== Atp6v0a2 (V-type proton ATPase 116 kDa subunit a 2), Mus musculus [P15920] ==

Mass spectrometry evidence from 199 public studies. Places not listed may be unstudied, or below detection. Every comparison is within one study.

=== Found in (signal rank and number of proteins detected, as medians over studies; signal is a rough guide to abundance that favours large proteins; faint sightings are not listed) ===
* full-grown oocytes — rank 1200 of 4200 (1 study)
* mini-oocytes — rank 1500 of 6000 (1 study)
* colon epithelium (Mus musculus with Citrobacter rodentium) — rank 1700 of 6300 (1 study)
* small intestine epithelium — rank 1500 of 4900 (1 study)
* N9 microglia — rank 1800 of 6300 (1 study)
* cortical astrocytes — rank 1800 of 6500 (1 study)
* proximal colon — rank 1900 of 5900 (1 study)
* colon epithelial cells — rank 2000 of 5800 (4 studies, 1700 to 2200)
* lymph node fibroblastic reticular cells — rank 1400 of 2800 (1 study)
* ileum — rank 2100 of 6100 (1 study)
* Th17 cells — rank 2100 of 6000 (1 study)
* MH22a cells — rank 2100 of 6300 (1 study)
* striatum — rank 2500 of 8300 (2 studies, 590 to 4400)
* late 2-cell embryo — rank 2000 of 5200 (2 studies, 1500 to 2600)
* activated CD4+ T cells — rank 2000 of 4800 (1 study)
* astrocytes — rank 2400 of 6800 (2 studies, 2100 to 2700)
* naive CD4+ T cells — rank 1900 of 4200 (2 studies, 1700 to 2100)
* MII oocytes — rank 2100 of 5200 (2 studies, 1600 to 2600)
* fibroblasts — rank 2600 of 7900 (1 study)
* mast cells — rank 2500 of 6600 (1 study)
* late 1-cell embryo — rank 2200 of 5200 (2 studies, 1600 to 2800)
* nucleus pulposus — rank 2000 of 4300 (1 study)
* distal colon — rank 2400 of 6000 (1 study)
* intestinal epithelial cells — rank 2700 of 7300 (1 study)
* C2C12 myotubes — rank 2300 of 5300 (2 studies, 1500 to 3100)
* pancreas — rank 2600 of 7000 (3 studies, 1900 to 3200)
* colon — rank 3000 of 8800 (3 studies, 2800 to 3900)
* pancreatic islets — rank 2800 of 7200 (4 studies, 2000 to 3800)
* CGR8 cells — rank 2600 of 6000 (1 study)
* MIN6 cells — rank 3100 of 8300 (1 study)
* B16-F10 cells — rank 2900 of 7400 (1 study)
* cardiac outflow tract — rank 2700 of 6200 (1 study)
* lung fibroblasts — rank 2900 of 7100 (1 study)
* jejunum — rank 3100 of 7600 (2 studies, 2500 to 3700)
* spinal cord macrophages — rank 3200 of 8400 (1 study)
* C2C12 cells — rank 3000 of 7200 (1 study)
* oocytes — rank 2100 of 3600 (2 studies, 2100 to 2200)
* liver sinusoidal endothelial cells — rank 3000 of 6500 (1 study)
* Y1 cells — rank 2100 of 3400 (1 study)
* liver endothelial cells — rank 2400 of 4100 (1 study)
* MutuDC cells — rank 3000 of 6400 (1 study)
* B16 cells — rank 2800 of 5600 (1 study)
* sperm — rank 2400 of 4200 (1 study)
* cancer-associated fibroblasts — rank 2800 of 5500 (1 study)
* hepatoma cells — rank 3500 of 8600 (1 study)
* intestinal organoids — rank 2700 of 5300 (2 studies, 2500 to 3000)
* sublingual gland — rank 2400 of 3900 (1 study)
* lung neutrophils — rank 2400 of 4200 (1 study)
* cortical cultures — rank 2500 of 4200 (1 study)
* alveolar macrophages — rank 2500 of 4000 (1 study)
* submandibular gland — rank 2400 of 3900 (1 study)
* brain endothelial cells — rank 3300 of 7200 (1 study)
* small intestine — rank 3000 of 6000 (2 studies, 2800 to 3300)
* spinal cord neural stem cells — rank 2900 of 5400 (1 study)
* bEnd.3 cells — rank 3000 of 5300 (2 studies, 2900 to 3100)
* podocytes — rank 3500 of 7400 (1 study)
* liver-recruited macrophages — rank 2800 of 4600 (1 study)
* round spermatids — rank 3400 of 7000 (1 study)
* microglia — rank 3300 of 6300 (7 studies, 2100 to 4100)
* embryonic fibroblasts — rank 3400 of 6700 (13 studies, middle half 3200 to 4100)
* spermatocytes — rank 3500 of 7000 (1 study)
* forebrain — rank 3600 of 7600 (1 study)
* heart — rank 3000 of 4900 (1 study)
* CD8+ T cells — rank 3600 of 7100 (7 studies, 2100 to 4900)
* cortical cultures (Mus musculus with Human alphaherpesvirus 1) — rank 2800 of 4100 (1 study)
* activated B cells — rank 3800 of 7800 (2 studies, 2900 to 4700)
* spleen — rank 3900 of 8200 (4 studies, 2600 to 4500)
* paw skin — rank 3600 of 6900 (2 studies, 3600 to 3700)
* intestine — rank 4000 of 8000 (1 study)
* lung tumor — rank 3300 of 5500 (1 study)
* MEF cells — rank 3200 of 5100 (1 study)
* primary myoblasts — rank 3200 of 5000 (2 studies, 2700 to 3600)
* pericytes — rank 3200 of 5000 (1 study)
* gastric epithelial cells — rank 3000 of 4400 (1 study)
* cytotoxic T cells — rank 3700 of 6700 (4 studies, 3300 to 4000)
* brown adipose tissue — rank 3800 of 7000 (2 studies, 3500 to 4200)
* spermatogonia — rank 4000 of 7300 (1 study)
* cultured microglia — rank 3900 of 7000 (1 study)
* NIH-3T3 cells — rank 3900 of 6800 (1 study)
* ML-1 cells — rank 3900 of 7000 (1 study)
* Hepa 1-6 cells — rank 4100 of 7800 (1 study)
* gonadal white adipocytes — rank 4100 of 7600 (1 study)
* hepatocytes — rank 4000 of 7100 (2 studies)
* adipose tissue — rank 3800 of 6500 (1 study)
* B cells — rank 4000 of 7000 (2 studies, 3500 to 4500)
* lung — rank 4500 of 8800 (4 studies, 3400 to 5800)
* NSC-34 cells — rank 3800 of 6300 (1 study)
* muscle stem cells — rank 4000 of 6900 (1 study)
* IMG microglial cells — rank 4300 of 7700 (2 studies, 3700 to 4800)
* Th2 cells — rank 4100 of 7200 (2 studies, 3900 to 4300)
* large intestine — rank 4100 of 7300 (1 study)
* thymus — rank 4300 of 7900 (2 studies, 4000 to 4600)
* liver — rank 4200 of 7200 (15 studies, middle half 3000 to 4800)
* kidney — rank 4200 of 7100 (6 studies, 680 to 5200)
* spinal cord stem cell cultures — rank 4400 of 7700 (1 study)
* kidney tubules — rank 3900 of 6100 (2 studies, 3700 to 4100)
* γδT17 cells — rank 3900 of 6100 (1 study)
* prefrontal cortex — rank 4000 of 6200 (1 study)
* left atrium — rank 3700 of 5500 (1 study)
* cerebral cortex — rank 4700 of 8600 (1 study)
* splenic red pulp macrophages — rank 4100 of 6400 (1 study)
* T cells — rank 4200 of 6800 (2 studies, 3700 to 4700)
* Neuro-2a cells — rank 4400 of 7200 (2 studies, 4300 to 4500)
* ovary — rank 4600 of 7900 (1 study)
* hippocampal neurons — rank 4600 of 8000 (1 study)
* cortical neurons — rank 4300 of 6900 (1 study)
* glomeruli — rank 5200 of 9700 (1 study)
* hematopoietic progenitor cells — rank 4300 of 6600 (1 study)
* dorsal root ganglion — rank 5000 of 8800 (2 studies, 4700 to 5300)
* bone marrow-derived macrophages — rank 4300 of 6500 (3 studies, 3600 to 4800)
* thoracic aorta — rank 4800 of 7900 (1 study)
* stomach — rank 4700 of 7700 (3 studies, 4300 to 5600)
* RAW264.7 cells — rank 4200 of 6200 (1 study)
* tenocytes — rank 4300 of 6200 (1 study)
* CD4+ T cells — rank 4600 of 7100 (3 studies, 3400 to 4800)
* hippocampus — rank 4800 of 7300 (3 studies, 3800 to 4800)
* BV-2 cells — rank 5100 of 8100 (1 study)
* embryonic stem cells — rank 4900 of 7200 (3 studies, 4600 to 5000)
* peritoneal macrophages — rank 4700 of 6800 (1 study)
* somites — rank 5100 of 7500 (1 study)
* testis — rank 5500 of 8500 (2 studies, 5200 to 5800)
* subcutaneous adipose tissue — rank 5600 of 8700 (1 study)
* brain — rank 6200 of 11000 (1 study)
* thalamus — rank 5700 of 8800 (1 study)
* blood progenitor cells — rank 5600 of 8300 (1 study)
* visceral adipose tissue — rank 5900 of 8700 (1 study)

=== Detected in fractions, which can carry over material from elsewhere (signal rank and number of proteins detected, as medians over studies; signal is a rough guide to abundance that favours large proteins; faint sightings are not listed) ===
* striatum, synaptosomes — rank 460 of 7800 (1 study)
* COPI vesicles — rank 120 of 560 (1 study)
* intestine, integral membranes — rank 380 of 1900 (1 study)
* brain, extracellular vesicles — rank 660 of 3700 (1 study)
* small intestinal epithelial cells, membranes — rank 1800 of 6400 (1 study)
* bone marrow, membranes — rank 2500 of 8500 (1 study)

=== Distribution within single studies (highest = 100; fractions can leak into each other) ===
* late 2-cell embryo 100, 4-cell embryo 99, MII oocytes 95, late 1-cell embryo 90, down to blastocyst 38
* microglia 100, cultured microglia 72, BV-2 cells 30
* fractions of 4T1 cells: motile vesicles 100, 2800 g pellet 59, blebbisomes 55, large extracellular vesicles 32, down to small extracellular vesicles 18

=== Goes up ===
* splenic CD23+ B cells from mice, purified and stimulated in vitro | TLR9 ligand added vs none, in wild-type B cells stimulated with anti-IgM and anti-CD40 | 1.4× (n=4)
* splenic CD23+ B cells from mice, purified and stimulated in vitro | TLR9 ligand added vs none, in Rock1 knockout B cells stimulated with anti-IgM and anti-CD40 | 1.4× (n=4)
* mouse embryonic fibroblasts and early iPSC colonies during reprogramming with Yamanaka factors | CYLD-deficient vs wild-type, day 3 of reprogramming | 1.6× (n=3)
* immortalized mouse embryonic fibroblasts | Lonp1 siRNA knockdown (48 h) vs non-targeting siRNA | quantified only in LONP1 KD (n=3)
* mouse EPP2 pancreatic cancer cells with doxycycline-induced Cas9 | Elp3 knockout vs control, both with 50 nM rapamycin | 1.7× (n=5)
* mouse EPP2 pancreatic cancer cells with doxycycline-induced Cas9 | 50 nM rapamycin (40 h) vs DMSO in Elp3 knockout cells | 1.5× (n=5)
* immortalized bone-marrow-derived macrophages from mice | Pam3CSK4 priming then transfected Kdo2-lipid A vs untreated | quantified only in Primed + Kdo2 (n=3)
* mini-gut organoids grown from mouse Lgr5+ intestinal stem cells in Matrigel | differentiated enterocyte-like state (Wnt inhibition with IWP-2) vs crypt-like state (Wnt stimulation with CHIR99021) | 2.2× (n=3)
* mini-gut organoids grown in Matrigel from mouse Lgr5+ intestinal stem cells | differentiated (Wnt inhibition, IWP-2) vs crypt-like (Wnt stimulation, CHIR99021) | 2.1× (n=3)
* liver of mice | liver-specific Lonp1 knockout vs wild type | 1.5× (n=3)
* quiescent primary lung fibroblasts from mice, grown to confluence in culture | 32 °C vs 37 °C, both in 350 mOsm/l medium | 1.5× (n=2)
* cultured primary mouse mast cells | IgE and IL-4 vs untreated | 1.7× (n=4)
* oocytes isolated from mouse ovaries | postnatal day 5 vs day 2 | 3.4× (n=6)

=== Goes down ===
* adipocyte-derived extracellular vesicles from epididymal white adipose tissue of male C57BL/6J mice, isolated by ultracentrifugation | obese vs lean mice, ultracentrifugation-isolated AdEVs | 1.7× (n=4)
* adipocyte-derived extracellular vesicles from epididymal white adipose tissue of male C57BL/6J mice, isolated by size-exclusion chromatography | obese vs lean mice, SEC-isolated AdEVs | 2.2× (n=4)
* primary B cells from mouse lymph nodes | activated vs naive | 1.7× (n=3)
* B cells purified from lymph nodes of adult C57BL/6 mice | anti-CD40 (40 h) vs naive | 3× (n=3)
* B cells purified from lymph nodes of adult C57BL/6 mice | anti-CD40 + IL-4 (40 h) vs naive | 2.6× (n=3)
* B cells purified from lymph nodes of adult C57BL/6 mice | anti-IgM (40 h) vs naive | 5.9× (n=3)
* B cells purified from lymph nodes of adult C57BL/6 mice | anti-IgM + anti-CD40 (40 h) vs naive | 5.8× (n=3); this study has 2 more such comparisons
* CD8 T cells from spleen of mice | Ant2 knockout vs wild type | quantified only in Wild type (n=5)
* mouse embryonic fibroblasts and early iPSC colonies during reprogramming with Yamanaka factors | day 3 vs day 0 of reprogramming, wild-type | 2× (n=3)
* mouse embryonic fibroblasts and early iPSC colonies during reprogramming with Yamanaka factors | day 3 vs day 0 of reprogramming, CYLD-deficient | 1.7× (n=3)
* female 1.8 XX mouse embryonic stem cells | XO vs XX wild type | 1.6× (n=6)
* liver of C57BL/6J mice | 4 weeks vs 1 week of age | 2.1× (n=10)
* allograft tumors of mouse melanoma cells grown in C57BL/6 mice | Ndufs4 knockout vs non-targeting control | 1.4× (n=4)

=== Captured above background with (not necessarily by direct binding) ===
* streptavidin pull-downs of protease-protected autophagosome content from APEX2-LC3B-expressing mouse embryonic fibroblasts | with biotin-phenol vs without biotin-phenol, wild-type TBK1 | 2.1× (n=4, technical repeats)

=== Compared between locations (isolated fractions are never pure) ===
* extracellular vesicles from mouse 4T1 breast cancer cells | MoVes vs small EVs | 6.2× higher (n=3)
* extracellular vesicles from mouse 4T1 breast cancer cells | MoVes vs large EVs | 2.7× higher (n=3)
* Mus musculus | villi vs crypts, both pair-fed | 1.8× higher (n=7)
* Mus musculus | kidney vs brain | 1.5× higher (n=2)

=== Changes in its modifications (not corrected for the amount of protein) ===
* S686 phosphorylation (P15920): ULK1/ULK2 double knockout mouse embryonic fibroblasts | human ULK1 re-expression vs vector control, both starved in HBSS | 8.3× higher (n=5)
* S695 phosphorylation (P15920): mouse Ba/F3 pro-B cells expressing JAK2 | JAK2 V617F vs wild-type JAK2, both untreated | 1.8× higher (n=4)
* S695 phosphorylation (P15920): mouse embryonic stem cells (E14TG2a) differentiated towards epiblast-like cells | 72 h of epiblast-like cell induction vs untreated | 7.9× lower (n=4)
* S695 phosphorylation (P15920): quiescent primary lung fibroblasts from mice, grown to confluence in culture | 32 °C vs 37 °C, both in 350 mOsm/l medium | 1.8× higher (n=2)
* S695 phosphorylation (P15920): mouse NIH3T3 cell clones stably expressing human Erk1 | day 3 vs day 1 after plating, Erk1 R84H | 3.2× higher (n=3)